== ST13 – ST13 Hsp70 interacting protein in Macaca mulatta ==

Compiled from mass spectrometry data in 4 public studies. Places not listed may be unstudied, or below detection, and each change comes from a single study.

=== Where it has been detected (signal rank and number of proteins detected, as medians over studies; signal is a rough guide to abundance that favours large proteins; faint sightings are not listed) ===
• ovary — #130 of 4400 (1 study)
• adrenal gland — #260 of 7100 (1 study)
• kidney — #280 of 5900 (1 study)
• pituitary gland — #310 of 7200 (1 study)
• aortic arch — #260 of 4800 (1 study)
• uterus — #290 of 4800 (1 study)
• thymus — #340 of 6800 (1 study)
• stomach — #390 of 6600 (1 study)
• cecum — #420 of 6500 (1 study)
• hippocampus — #420 of 5800 (1 study)
• spleen — #450 of 6400 (1 study)
• carotid artery — #390 of 4500 (1 study)
• hypothalamus — #460 of 6100 (1 study)
• thyroid gland — #450 of 5000 (1 study)
• duodenum — #500 of 5900 (1 study)
• skin of back — #510 of 5300 (1 study)
• superior temporal gyrus — #540 of 6000 (1 study)
• fallopian tube — #570 of 6400 (1 study)
• pancreas — #540 of 5300 (1 study)
• supramarginal gyrus — #580 of 6200 (1 study)
• primary visual cortex — #280 of 1200 (1 study)
• frontal pole — #640 of 6000 (1 study)
• ileocecum — #600 of 5300 (1 study)
• seminal plasma — #370 of 1600 (1 study)
• liver — #650 of 4900 (1 study)
• femoral artery — #620 of 3500 (1 study)
• facial skin — #630 of 3400 (1 study)
• entorhinal cortex — #390 of 1300 (1 study)
• dorsolateral prefrontal cortex — #400 of 1100 (1 study)
• femoral vein — #710 of 3300 (1 study)
• lung — #1000 of 6200 (1 study)
• skeletal muscle — #610 of 2000 (1 study)
• heart — #1400 of 3300 (1 study)

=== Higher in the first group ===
• gestation day 110 vs day 85 [albumin-depleted amniotic fluid from pregnant rhesus macaques]: 2.3× (n=7)
• gestation day 135 vs day 85 [albumin-depleted amniotic fluid from pregnant rhesus macaques]: 1.6× (n=7)

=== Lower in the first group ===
• gestation day 135 vs day 110 [albumin-depleted amniotic fluid from pregnant rhesus macaques]: 1.5× (n=7)